== Escherichia coli yieE (Uncharacterized protein YieE) [P0ADM8] ==

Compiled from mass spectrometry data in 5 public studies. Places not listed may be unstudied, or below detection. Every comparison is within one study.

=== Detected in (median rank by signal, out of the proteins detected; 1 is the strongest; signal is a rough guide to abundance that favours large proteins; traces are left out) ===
- cultured cells (Escherichia coli with Escherichia virus T7) — #1800 of 2700 (1 study)

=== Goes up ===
- Escherichia coli K-12 MG1655 cells grown in MOPS glucose minimal medium | aerobic vs anaerobic growth, wild type | 2.2× (n=3)
- Escherichia coli ATCC 25922 grown to early stationary phase in Mueller-Hinton broth | nitroxoline-resistant mutant M1 vs wild type | 2.1× (n=4)
- Escherichia coli K-12 MG1655 cultures | 5x rnpA49 amplification vs rnpA49 parent, both at 30 C | 5.1× (n=2)
- Escherichia coli K-12 MG1655 cultures | 5x rnpA49 amplification vs rnpA49 parent, both at 40 C | 5.5× (n=2)
- Escherichia coli K-12 MG1655 cells in late stationary phase LB culture | tsp deletion vs wild type | 3× (n=3)

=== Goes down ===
- Escherichia coli ATCC 25922 grown to early stationary phase in Mueller-Hinton broth | nitroxoline-resistant mutant M7 vs wild type | 1.6× (n=4)